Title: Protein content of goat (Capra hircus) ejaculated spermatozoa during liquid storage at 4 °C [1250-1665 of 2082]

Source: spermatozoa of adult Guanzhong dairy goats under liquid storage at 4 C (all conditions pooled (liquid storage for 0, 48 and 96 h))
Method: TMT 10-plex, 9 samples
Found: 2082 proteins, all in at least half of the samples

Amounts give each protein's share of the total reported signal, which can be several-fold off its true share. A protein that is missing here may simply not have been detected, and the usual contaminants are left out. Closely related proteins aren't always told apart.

Gene or accession	Name	Share (ppm)
XP_017897529.1	ADP/ATP translocase 1	130
XP_005684139.1	dynactin subunit 3	130
XP_005689492.1	UPF0686 protein C11orf1 homolog	130
XP_017920806.1	probable E3 ubiquitin-protein ligase MARCH10	130
XP_013821484.1	protein FAM221B isoform X1	130
XP_017906486.1	trafficking protein particle complex subunit 5	130
XP_017913813.1	uncharacterized protein LOC102187635	130
XP_017910163.1	neogenin isoform X8	130
XP_017915985.1	guanine nucleotide-binding protein G(I)/G(S)/G(T) subunit beta-1	130
XP_017893756.1	lanC-like protein 2	130
XP_005676388.1	uncharacterized protein C2orf47 homolog, mitochondrial	130
XP_017910977.1	serine/threonine-protein phosphatase PP1-beta catalytic subunit	130
XP_005680036.1	rac GTPase-activating protein 1	130
XP_017897744.1	peptidyl-prolyl cis-trans isomerase F, mitochondrial	130
XP_017901345.1	sortilin isoform X3	130
XP_017917666.1	dipeptidase 3	130
XP_017918574.1	hsp70-binding protein 1	130
XP_005684360.1	prostaglandin reductase 1	130
XP_017916583.1	LOW QUALITY PROTEIN: acetyl-CoA carboxylase 2	130
XP_017895258.1	thymidylate kinase isoform X3	130
XP_017900251.1	LOW QUALITY PROTEIN: protein FAM205C-like	130
XP_017915018.1	ADM isoform X2	130
XP_017914509.1	dnaJ homolog subfamily B member 2 isoform X4	130
XP_017899227.1	E3 ubiquitin-protein ligase HUWE1 isoform X5	130
XP_005697767.1	coiled-coil domain-containing protein 189	130
XP_017919170.1	CDP-diacylglycerol--glycerol-3-phosphate 3-phosphatidyltransferase, mitochondrial isoform X1	130
XP_017908029.1	protein NipSnap homolog 3A	130
XP_017902403.1	bisphosphoglycerate mutase	130
XP_017901047.1	LOW QUALITY PROTEIN: transaldolase	120
XP_005697676.1	leucine carboxyl methyltransferase 1	120
XP_017922071.1	NADH dehydrogenase [ubiquinone] 1 beta subcomplex subunit 1	120
XP_017894439.1	valacyclovir hydrolase isoform X5	120
XP_017913488.1	exportin-2	120
XP_005693784.1	proteasome subunit beta type-3	120
XP_017912341.1	uncharacterized protein C10orf67 homolog, mitochondrial	120
XP_017922245.1	E3 ubiquitin-protein ligase ARIH2 isoform X5	120
XP_017894508.1	BAG family molecular chaperone regulator 2	120
XP_017906822.1	AP-1 complex subunit mu-1	120
XP_017918991.1	NADH dehydrogenase [ubiquinone] 1 alpha subcomplex subunit 3	120
XP_013820955.1	sperm-associated acrosin inhibitor-like	120
XP_005692778.1	40S ribosomal protein S11	120
XP_017901327.1	calcium-binding mitochondrial carrier protein SCaMC-1	120
XP_017910108.1	proteasome activator complex subunit 1	120
XP_005684130.1	bis(5-nucleosyl)-tetraphosphatase [asymmetrical]	120
XP_013822934.2	serine protease HTRA2, mitochondrial	120
XP_013817960.1	LOW QUALITY PROTEIN: uncharacterized protein LOC102179319	120
XP_005680157.3	keratin, type II cytoskeletal 7	120
XP_013821261.1	inositol hexakisphosphate and diphosphoinositol-pentakisphosphate kinase 2 isoform X8	120
XP_017917379.1	paraplegin isoform X2	120
XP_005693372.2	alpha-2-antiplasmin isoform X2	120
XP_005692463.1	26S protease regulatory subunit 6B	120
XP_017897783.1	probable E3 ubiquitin-protein ligase HERC4 isoform X2	120
XP_017921458.1	ras GTPase-activating-like protein IQGAP1	120
XP_013819977.1	phosducin-like protein 2	120
XP_017907837.1	serine/threonine-protein phosphatase 2A 55 kDa regulatory subunit B alpha isoform isoform X3	120
XP_005674826.1	heat shock 70 kDa protein 13	120
XP_017913076.1	proteasomal ubiquitin receptor ADRM1	120
XP_017920314.1	transmembrane protein 11, mitochondrial	120
XP_017901347.1	proteasome subunit alpha type-5	120
XP_017909560.1	C-1-tetrahydrofolate synthase, cytoplasmic	120
XP_005688549.1	eukaryotic translation initiation factor 6	120
XP_005682963.1	ATP synthase subunit delta, mitochondrial	120
XP_017896754.1	peroxisomal N(1)-acetyl-spermine/spermidine oxidase isoform X1	120
XP_005685691.1	ATP synthase subunit s, mitochondrial	120
XP_005684119.1	aquaporin-7	120
XP_017895945.1	hydroxyacylglutathione hydrolase-like protein isoform X7	120
XP_017897541.1	1-acyl-sn-glycerol-3-phosphate acyltransferase epsilon	120
XP_005691898.1	coactosin-like protein	120
XP_005690052.3	signal peptidase complex subunit 2	120
XP_017898886.1	uncharacterized protein C1orf228 homolog isoform X2	110
XP_005679155.1	fibroleukin	110
XP_005695188.1	secretory carrier-associated membrane protein 2 isoform X2	110
XP_005696638.1	protein ABHD16A isoform X1	110
NP_001272524.1	perilipin-3	110
XP_017920173.1	pyruvate dehydrogenase (acetyl-transferring) kinase isozyme 1, mitochondrial	110
XP_017916032.1	ceramide-1-phosphate transfer protein	110
XP_017918393.1	izumo sperm-egg fusion protein 2	110
XP_017905346.1	G protein-coupled receptor kinase 4 isoform X1	110
XP_017917862.1	serine--tRNA ligase, mitochondrial	110
XP_017915238.1	apolipoprotein A-I	110
XP_005693613.1	ran guanine nucleotide release factor isoform X2	110
XP_005686265.1	E3 ubiquitin-protein ligase TRIM69 isoform X1	110
XP_017902221.1	ATP-binding cassette sub-family B member 8, mitochondrial	110
XP_013831489.2	stress-induced-phosphoprotein 1	110
XP_005685465.2	DNA-(apurinic or apyrimidinic site) lyase	110
XP_017911601.1	mitochondrial-processing peptidase subunit alpha isoform X1	110
XP_017910112.1	importin-4	110
XP_017917261.1	malonyl-CoA decarboxylase, mitochondrial	110
XP_005677447.1	farnesyl pyrophosphate synthase isoform X2	110
XP_017898759.1	cystatin-M	110
XP_017920059.1	eukaryotic translation initiation factor 5A-1	110
XP_017908420.1	NADP-dependent malic enzyme	110
XP_017919956.1	complement component 1 Q subcomponent-binding protein, mitochondrial	110
XP_017905812.1	eukaryotic peptide chain release factor subunit 1	110
XP_005692253.1	26S proteasome non-ATPase regulatory subunit 7	110
XP_017898235.1	prostate and testis expressed protein 1	110
XP_017914750.1	CD59 glycoprotein	110
XP_005694199.1	mitochondrial thiamine pyrophosphate carrier isoform X1	110
XP_005695184.1	mannose-6-phosphate isomerase isoform X1	110
XP_017919849.1	bleomycin hydrolase	110
XP_017904632.1	ATP-binding cassette sub-family G member 2 isoform X1	110
XP_017914387.1	glycerophosphodiester phosphodiesterase domain-containing protein 4	110
XP_017921867.1	serpin A3-5-like	110
XP_017903919.1	deoxyribose-phosphate aldolase isoform X2	110
XP_005690611.2	EF-hand calcium-binding domain-containing protein 2 isoform X1	110
XP_017893899.1	phosphatidate cytidylyltransferase, mitochondrial	110
XP_017906044.1	receptor of activated protein C kinase 1	110
XP_005699989.2	coiled-coil domain-containing protein 87	110
XP_013822292.1		100
XP_017900452.1	lysosome-associated membrane glycoprotein 1	100
XP_017909275.1	IQ domain-containing protein H	100
XP_017909480.1	paraneoplastic antigen Ma1	100
XP_017894201.1	beta-defensin 112	100
XP_005688197.1	malignant T-cell-amplified sequence 1	100
XP_017920332.1	nucleoside diphosphate kinase B	100
XP_005692634.1	ly6/PLAUR domain-containing protein 4	100
XP_017910745.1	clathrin heavy chain linker domain-containing protein 1 isoform X1	100
NP_001301182.1	UMP-CMP kinase	100
XP_017905048.1	vitamin D-binding protein	100
XP_017896521.1	histone-lysine N-methyltransferase 2B	100
XP_005675216.2	histidine-rich glycoprotein	100
XP_017905896.1	secretory carrier-associated membrane protein 4	100
XP_017921106.1	LOW QUALITY PROTEIN: inositol polyphosphate 1-phosphatase	100
XP_005687124.3	proline-rich protein 30	100
XP_005677779.2	proteasome subunit beta type-4	100
XP_005691628.1	malectin	100
XP_017911148.1	protein disulfide-isomerase A6	100
XP_017918755.1	LOW QUALITY PROTEIN: multidrug resistance-associated protein 9	100
XP_005698231.1	ATPase family AAA domain-containing protein 1	100
XP_017902715.1	B-cell receptor-associated protein 29	99
XP_017897346.1	40S ribosomal protein S2	99
XP_017918299.1	AP-2 complex subunit alpha-1 isoform X2	99
XP_005690025.1	protein phosphatase methylesterase 1 isoform X2	98
XP_017921499.1	cytoplasmic dynein 1 heavy chain 1	98
XP_017905881.1	voltage-dependent anion-selective channel protein 1	98
XP_013824166.1	dnaJ homolog subfamily C member 5 isoform X2	98
XP_017921415.1	tetratricopeptide repeat protein 6	98
XP_005690043.1	40S ribosomal protein S3	98
XP_017905378.1	ATP synthase subunit e, mitochondrial	97
XP_005677941.1	F-actin-capping protein subunit alpha-1	97
XP_013827776.2	spermatid maturation protein 1	97
XP_017896931.1	beta-1,4-galactosyltransferase 4	97
XP_017896460.1	ADP-ribosylation factor 4	97
XP_017908244.1	beta-defensin 136	97
XP_017918297.1	testis-specific serine kinase substrate	96
XP_017916619.1	cytochrome c oxidase subunit 6A1, mitochondrial	96
XP_005688562.1	reactive oxygen species modulator 1	96
XP_017903241.1	bridging integrator 2 isoform X2	96
XP_013829145.1	IQ domain-containing protein F6	96
XP_005693592.2	cytochrome b5 domain-containing protein 1 isoform X2	95
XP_013821599.1	galactose-1-phosphate uridylyltransferase isoform X1	95
XP_005697571.1	serine/threonine-protein phosphatase CPPED1	95
XP_017896995.1	serine protease HTRA1	95
XP_005694690.1	trafficking protein particle complex subunit 13 isoform X4	95
XP_005679058.2	ribose-phosphate pyrophosphokinase 3	95
XP_013822724.1	presenilin-1 isoform X3	95
XP_017913131.1	peptidyl-prolyl cis-trans isomerase FKBP1A	94
XP_017913210.1	BPI fold-containing family B member 1	94
XP_005698856.1	dynactin subunit 6	94
XP_005691694.3	uncharacterized protein C5orf52 homolog	94
XP_013824612.1	dnaJ homolog subfamily C member 5B	94
XP_017916723.1	acyl-CoA dehydrogenase family member 10	94
XP_017900566.1	mitochondrial import inner membrane translocase subunit Tim17-B isoform X2	93
XP_013826496.1	NIF3-like protein 1 isoform X2	93
XP_017911002.1	zinc transporter 3	93
XP_017921207.1	NADH dehydrogenase [ubiquinone] iron-sulfur protein 6, mitochondrial isoform X2	93
XP_017909819.1	probable E3 ubiquitin-protein ligase HERC1 isoform X8	92
XP_017920948.1	secreted frizzled-related protein 3	92
XP_017921895.1	cofilin-2	92
XP_017902309.1	protein disulfide-isomerase A4	92
XP_005681392.1	aminoacyl tRNA synthase complex-interacting multifunctional protein 1	92
XP_017913964.1	cell cycle control protein 50C	92
XP_005679597.1	probable inactive serine protease 37	92
XP_005679605.1	prolactin-inducible protein homolog	91
XP_017916232.1	protein angel homolog 2 isoform X5	91
XP_005685233.1	pyruvate kinase PKM isoform X1	91
XP_005698735.2	sperm-associated antigen 11-like	91
XP_017898587.1	cofilin-1	91
XP_005693912.3	LOW QUALITY PROTEIN: bifunctional coenzyme A synthase	91
XP_017899295.1	ATP synthase mitochondrial F1 complex assembly factor 1 isoform X1	91
XP_013823629.1	probable palmitoyltransferase ZDHHC20 isoform X3	90
XP_017906357.1	endophilin-A2	90
XP_017903498.1	protein OS-9 isoform X2	90
XP_005681184.1	NADH dehydrogenase [ubiquinone] 1 alpha subcomplex subunit 6	90
XP_017900538.1	prefoldin subunit 3	90
XP_005700216.2	late histone H2B.L4-like	90
XP_013828971.2	NADH dehydrogenase [ubiquinone] 1 alpha subcomplex assembly factor 3	90
XP_017895964.1	eukaryotic peptide chain release factor GTP-binding subunit ERF3A isoform X3	89
XP_017913570.1	cyclic nucleotide-binding domain-containing protein 1	89
XP_017922533.1	epidermal growth factor receptor	89
XP_005688402.1	beta-defensin 123	89
XP_017907579.1	vacuolar protein sorting-associated protein 13A isoform X1	88
XP_017920831.1	STE20-related kinase adapter protein alpha isoform X6	88
XP_005686137.1	iron-sulfur cluster assembly 2 homolog, mitochondrial isoform X2	88
XP_017897073.1	cartilage acidic protein 1 isoform X2	88
NP_001288412.1	ornithine decarboxylase antizyme 3 isoform 1	88
XP_005679530.1	serine-rich single-pass membrane protein 1	87
XP_013827642.2	Na(+)/H(+) exchange regulatory cofactor NHE-RF1	87
XP_017916386.1	macrophage migration inhibitory factor	87
XP_017895663.1	phosphorylase b kinase gamma catalytic chain, liver/testis isoform	87
XP_017904770.1	uncharacterized protein C4orf17 homolog isoform X1	87
XP_013820070.1	zinc transporter 9	87
XP_017913800.1	polyadenylate-binding protein 1 isoform X1	87
XP_017907339.1	mitochondrial peptide methionine sulfoxide reductase isoform X2	87
NP_001274489.1	ras-related protein Rab-18	87
XP_017909214.1	transmembrane emp24 domain-containing protein 7	87
XP_005677694.2	protein prune homolog isoform X1	87
XP_017904969.1	centrosomal protein of 135 kDa isoform X1	86
NP_001272674.1	cysteine-rich secretory protein 3 precursor	86
XP_005683962.2	sialic acid synthase	86
XP_013829226.1	spermatogenesis-associated serine-rich protein 1 isoform X1	86
XP_017901820.1	leucine-rich repeat-containing protein 71 isoform X4	86
XP_017894972.1	ubiquitin carboxyl-terminal hydrolase 14	85
XP_005679160.1	N-acyl-phosphatidylethanolamine-hydrolyzing phospholipase D isoform X2	85
XP_017899412.1	renin receptor	85
XP_005690633.2	lysophospholipase-like protein 1	85
XP_017899742.1	hypoxanthine-guanine phosphoribosyltransferase isoform X1	85
XP_005684654.1	lactation elevated protein 1	84
XP_005688400.1	beta-defensin 119 isoform X1	84
XP_017915931.1	cytosolic acyl coenzyme A thioester hydrolase isoform X5	84
XP_005685966.3	actin-related protein 10	84
XP_005678810.2	COP9 signalosome complex subunit 8	84
XP_017904906.1	glucosamine-6-phosphate isomerase 2	83
XP_005676104.1	dipeptidyl peptidase 4 isoform X2	83
XP_005684813.2	ectonucleotide pyrophosphatase/phosphodiesterase family member 3	83
XP_005696895.2	eukaryotic translation initiation factor 3 subunit F	83
XP_017905081.1	general vesicular transport factor p115 isoform X4	83
XP_017918987.1	40S ribosomal protein S9	83
XP_017910281.1	aflatoxin B1 aldehyde reductase member 3 isoform X1	83
XP_013831043.1	2-aminoethanethiol dioxygenase	83
XP_005691616.2	aldehyde dehydrogenase, mitochondrial	83
XP_017899205.1	anosmin-1	83
XP_017908157.1	carbonyl reductase	83
XP_005697210.3	proteasome assembly chaperone 2	82
XP_017899014.1	oxidoreductase HTATIP2	82
XP_017896118.1	prostasin isoform X2	82
XP_017911923.1	UDP-glucose:glycoprotein glucosyltransferase 2	82
XP_017920947.1	rho GDP-dissociation inhibitor 1	82
XP_017904513.1	protein FAM186A	82
XP_017909760.1	disintegrin and metalloproteinase domain-containing protein 10	82
XP_013829668.2	probable 2-ketogluconate reductase	82
XP_005686599.1	cytochrome c oxidase subunit 7A-related protein, mitochondrial	81
XP_017909157.1	thrombospondin-4	81
XP_017893734.1	selenocysteine-specific elongation factor isoform X2	81
XP_017918753.1	uncharacterized protein C16orf95 homolog	81
XP_017912788.1	rab GDP dissociation inhibitor beta	81
XP_017900871.1	dnaJ homolog subfamily B member 8	80
XP_005691489.1	vacuolar protein sorting-associated protein 29 isoform X2	80
XP_005695948.1	protein ABHD14B	80
XP_013826457.1	CCR4-NOT transcription complex subunit 1 isoform X3	80
XP_017900998.1	cysteine-rich with EGF-like domain protein 2	79
XP_017912344.1	cystatin-like 1	79
XP_017914632.1	rho GTPase-activating protein 1 isoform X4	79
XP_017921568.1	signal peptidase complex catalytic subunit SEC11A isoform X1	79
XP_005676522.3	UPF0565 protein C2orf69 homolog	79
XP_005676846.2	syntaxin-12	78
XP_005686568.2	aldose 1-epimerase isoform X2	78
XP_005675080.1	coiled-coil domain-containing protein 58	78
XP_017904193.1	cat eye syndrome critical region protein 5 isoform X2	78
XP_005691871.1	lysine--tRNA ligase isoform X2	78
XP_017894144.1	beta-defensin 133	78
XP_017904499.1	rab-like protein 2B isoform X4	77
XP_013826588.2	dihydroorotate dehydrogenase (quinone), mitochondrial isoform X2	77
XP_005685855.1	protein FAM227B	77
XP_005693224.1	WAP four-disulfide core domain protein 18	77
XP_017919954.1	rab GTPase-binding effector protein 1 isoform X4	76
XP_005683236.1	dynactin subunit 4 isoform X2	76
XP_005693170.1	glycerophosphodiester phosphodiesterase domain-containing protein 1	76
XP_017908619.1	thiosulfate sulfurtransferase/rhodanese-like domain-containing protein 3 isoform X3	75
XP_017895107.1	GPI ethanolamine phosphate transferase 1	75
XP_017906766.1	F-box/WD repeat-containing protein 9	75
XP_017921557.1	serine/threonine-protein phosphatase 2A 56 kDa regulatory subunit gamma isoform isoform X6	75
XP_005678190.2	lysophosphatidylcholine acyltransferase 2B-like	75
XP_005677165.3	protein CREG1	75
XP_017899038.1	N-acetylated-alpha-linked acidic dipeptidase 2	75
XP_013822389.2	probable inactive ribonuclease-like protein 13	75
XP_017893993.1	amyotrophic lateral sclerosis 2 chromosomal region candidate gene 11 protein	75
XP_017916385.1	glutathione S-transferase theta-4	74
XP_017920478.1	phosphatidylinositol 5-phosphate 4-kinase type-2 beta isoform X3	74
XP_017896822.1	eukaryotic translation initiation factor 3 subunit A	74
XP_017920029.1	profilin-1	74
XP_017905807.1	matrin-3 isoform X4	74
XP_005692355.1	cytochrome c oxidase subunit 6B1	74
XP_005699566.1	glycerophosphodiester phosphodiesterase domain-containing protein 4-like	74
XP_005678610.2	40S ribosomal protein S8	74
XP_017898758.1	barrier-to-autointegration factor	74
XP_017910494.1	LOW QUALITY PROTEIN: uncharacterized protein C2orf81 homolog	73
XP_013821266.2	transmembrane protein 232	73
XP_017895631.1	protein rogdi homolog	73
XP_017902555.1	protein FAM221A isoform X3	73
XP_017909386.1	centrosomal protein of 128 kDa	73
XP_017916617.1	dynein light chain 1, cytoplasmic	73
XP_005693594.1	trafficking protein particle complex subunit 1	73
XP_017912536.1	cullin-2	72
XP_017912888.1	UPF0687 protein C20orf27 homolog	72
XP_017914036.1	transmembrane protein 65 isoform X2	72
XP_017907251.1	mimecan isoform X1	72
XP_017910284.1	epididymal-specific lipocalin-8 isoform X2	72
XP_013821445.1	riboflavin kinase	72
XP_005695415.1	plasma serine protease inhibitor	72
XP_005677838.1	vesicle-trafficking protein SEC22b	71
XP_017910950.1	annexin A4	71
XP_017897791.1	annexin A11	71
XP_017900606.1	ubiquitin-conjugating enzyme E2 U	71
XP_017922700.1	NEDD8-activating enzyme E1 catalytic subunit isoform X3	71
XP_017903207.1	LOW QUALITY PROTEIN: keratin, type II cytoskeletal 5	71
XP_017904228.1	galectin-1 isoform X4	70
XP_017918703.1	LOW QUALITY PROTEIN: zinc finger protein 160-like	70
XP_017899550.1	epidermal growth factor receptor substrate 15 isoform X2	70
XP_005675177.1	interleukin-1 receptor accessory protein isoform X2	70
XP_017918319.1	nuclear pore glycoprotein p62	70
XP_017902721.1	nicotinamide phosphoribosyltransferase	70
XP_005686058.1	arginase-2, mitochondrial	69
XP_005700397.1	lysosome-associated membrane glycoprotein 2 isoform X2	69
XP_017898751.1	NADP-dependent malic enzyme, mitochondrial isoform X2	69
XP_017896411.1	fascin	69
XP_017909448.1	transmembrane emp24 domain-containing protein 10	69
XP_005689236.2	mitochondrial folate transporter/carrier isoform X1	69
XP_005700670.1	LOW QUALITY PROTEIN: ATP-binding cassette sub-family B member 7, mitochondrial	69
XP_013827329.1	serine racemase isoform X3	69
XP_017907674.1	glyoxylate reductase/hydroxypyruvate reductase isoform X2	68
XP_017900160.1	ATP-dependent RNA helicase DDX3X-like	68
XP_005693409.2	polymerase delta-interacting protein 2	68
XP_017911471.1	argininosuccinate synthase	68
XP_005700623.1	plastin-3	68
XP_005691676.2	cytochrome b-c1 complex subunit 9	68
XP_005684723.2	glycoprotein endo-alpha-1,2-mannosidase	68
XP_005683001.2	GTP-binding protein SAR1b	67
XP_017910242.1	uncharacterized protein C9orf173 homolog	67
XP_005687881.1	NADH dehydrogenase [ubiquinone] 1 alpha subcomplex assembly factor 5 isoform X1	67
XP_005693388.1	protein HEATR9	67
XP_005692430.3	26S proteasome non-ATPase regulatory subunit 8	67
XP_005701319.1	serine protease 58-like	66
XP_017910280.1	epididymal-specific lipocalin-9	66
XP_017914230.1	uncharacterized aarF domain-containing protein kinase 5 isoform X4	66
XP_005695151.1	WD repeat-containing protein 61	66
XP_017911437.1	serine/threonine-protein phosphatase 2A activator	66
XP_017906915.1	gamma-interferon-inducible lysosomal thiol reductase	66
XP_005691461.1	26S proteasome non-ATPase regulatory subunit 9 isoform X2	65
XP_017895424.1	fructose-bisphosphate aldolase A isoform X2	65
XP_017908941.1	uncharacterized protein C6orf118 homolog	65
XP_005686051.1	V-type proton ATPase subunit D	65
XP_017909853.1	atlastin-1 isoform X2	65
XP_017909777.1	annexin A2	65
XP_005682555.2	solute carrier family 25 member 41	65
XP_005696978.2	uncharacterized protein C6orf201 homolog	65
XP_017920988.1	phospholipid phosphatase 1 isoform X2	65
XP_017896779.1	copper homeostasis protein cutC homolog isoform X2	64
XP_005693897.1	NF-kappa-B inhibitor-interacting Ras-like protein 2	64
XP_005679966.1	prefoldin subunit 5	64
XP_017905784.1	transcriptional activator protein Pur-alpha	64
XP_005686320.2	beta-centractin isoform X1	64
XP_017912354.1	beta-defensin 115	64
XP_017919557.1	uncharacterized protein C17orf74 homolog	64
XP_005685457.1	probable inactive ribonuclease-like protein 12	64
XP_017919505.1	EF-hand calcium-binding domain-containing protein 13	64
XP_013822369.2	IQ domain-containing protein H-like	64
XP_017893773.1	ubiquitin-conjugating enzyme E2 D4 isoform X3	64
XP_017906006.1	outer dense fiber protein 3-like protein 2	64
XP_017905952.1	serine/threonine-protein kinase STK11 isoform X3	64
XP_005688971.2	pyrroline-5-carboxylate reductase 3	64
XP_005676919.1	acyl-protein thioesterase 2	63
XP_013818754.1	calcium-independent phospholipase A2-gamma isoform X2	63
XP_017900463.1	growth arrest-specific protein 6	63
XP_017909287.1	coiled-coil domain-containing protein 175	63
XP_013825990.2	nucleoside diphosphate-linked moiety X motif 6 isoform X1	63
XP_017912833.1	WD repeat-containing protein 37 isoform X5	63
XP_013824207.1	uncharacterized protein C20orf96 homolog isoform X2	63
XP_017905536.1	metallo-beta-lactamase domain-containing protein 2	62
XP_017903169.1	UPF0160 protein MYG1, mitochondrial	62
XP_017895355.1	ATP-binding cassette sub-family A member 3-like	62
XP_017901755.1	protein misato homolog 1 isoform X3	62
XP_017917205.1	ras-related protein Ral-B	62
XP_005692481.2	ras-related protein Rab-4B isoform X2	62
XP_005700973.1	mitochondrial pyruvate carrier 1-like protein	62
XP_005685159.1	ATP-dependent Clp protease ATP-binding subunit clpX-like, mitochondrial	61
XP_017900656.1	sperm acrosome-associated protein 7	61
XP_017921541.1	tumor necrosis factor alpha-induced protein 2	61
XP_013818673.1	F-box/LRR-repeat protein 13	61
XP_017907369.1	NADH dehydrogenase [ubiquinone] 1 beta subcomplex subunit 6	61
XP_017913595.1	LOW QUALITY PROTEIN: maestro heat-like repeat family member 5	61
XP_005701186.1	LRP2-binding protein	61
XP_005699669.2	signal recognition particle receptor subunit alpha	60
XP_013832095.2	peroxiredoxin-4 isoform X2	60
XP_005696019.2	glutathione peroxidase 1	60
XP_005695604.2	golgin subfamily A member 4 isoform X5	60
XP_017907573.1	nicotinamide riboside kinase 1 isoform X2	60
XP_017900879.1	protein TFG-like	60
XP_005690478.1	ubiquitin thioesterase OTU1	60
XP_017908786.1	zinc finger C2HC domain-containing protein 1B	59
XP_005680642.1	tRNA-splicing ligase RtcB homolog	59
XP_005699953.1	Sjoegren syndrome/scleroderma autoantigen 1	59
XP_013822895.2	testis-specific gene 10 protein	59
XP_017909219.1	coiled-coil domain-containing protein 112 isoform X2	59
XP_017907090.1	calnexin	59
XP_005682563.1	NADH dehydrogenase [ubiquinone] 1 alpha subcomplex subunit 11	58
XP_017919104.1	uncharacterized protein C17orf89 homolog isoform X3	58
XP_017901178.1	protein CYR61	58
XP_017920453.1	importin subunit beta-1	58
NP_001272704.1	beta-1,4-galactosyltransferase 1	58
XP_017896141.1	glypican-2	57
XP_005692095.1	cilia- and flagella-associated protein 20	57
XP_013820940.1	sperm-associated acrosin inhibitor-like	57
XP_017915456.1	membrane cofactor protein-like	57
XP_017915149.1	ubiquitin carboxyl-terminal hydrolase 2 isoform X3	57
XP_005675633.2	glutamate-rich protein 6	56
XP_017916512.1	AP-1 complex subunit beta-1 isoform X3	56
XP_017895334.1	mastin-like	56
XP_005675198.1	mannan-binding lectin serine protease 1 isoform X1	56
XP_005690942.1	uncharacterized protein LOC102176064	56
XP_017896105.1	eukaryotic translation initiation factor 3 subunit B	56
XP_017899325.1	pyruvate dehydrogenase kinase, isozyme 3 isoform X2	56
XP_005691691.2	transcobalamin-2	56
NP_001278229.1	retrotransposon-derived protein PEG10 isoform 2	56
XP_017916590.1	cob(I)yrinic acid a,c-diamide adenosyltransferase, mitochondrial isoform X1	56
XP_017916006.1	matrix metalloproteinase-23	56